Title: Chromosomal replication initiator protein DnaA (dnaA) in Bacillus subtilis [P05648]

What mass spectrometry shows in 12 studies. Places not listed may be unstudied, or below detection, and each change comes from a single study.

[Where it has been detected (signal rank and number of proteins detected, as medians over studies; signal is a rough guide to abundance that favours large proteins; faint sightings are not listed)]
* pellicle biofilm	no. 520 of 2500 (1 study)
* cultured cells	no. 490 of 1700 (8 studies, middle half 420 to 720)
* spores and germinating cells	no. 690 of 1500 (1 study)
* spores	no. 710 of 1500 (2 studies, 650 to 780)

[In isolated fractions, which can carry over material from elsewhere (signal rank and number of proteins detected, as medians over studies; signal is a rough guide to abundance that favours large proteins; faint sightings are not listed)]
* cultured cells, soluble fraction	no. 430 of 1700 (1 study)

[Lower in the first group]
* 3% ethanol (60 min) vs untreated, in stressosome deletion strain [Bacillus subtilis PY79 cells with clean deletion of rsbRA-rsbS and all other stressosome components]: 1.7x (n=3)
* 3% ethanol (60 min) vs untreated, in rsbRA/rsbS stop-codon strain [Bacillus subtilis PY79 cells with stop codons in rsbRA and rsbS and deletion of other stressosome components]: 1.8x (n=3)